Bos taurus ascc3 (Activating signal cointegrator 1 complex subunit 3)

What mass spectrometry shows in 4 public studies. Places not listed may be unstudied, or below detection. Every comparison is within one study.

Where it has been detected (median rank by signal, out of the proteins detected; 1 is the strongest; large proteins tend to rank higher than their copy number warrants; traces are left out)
* granulosa cells [#1600 of 4100 (1 study)]
* anterior pituitary [#2200 of 3800 (1 study)]
* myoblasts [#3100 of 4800 (1 study)]
* kidney [#3400 of 5200 (1 study)]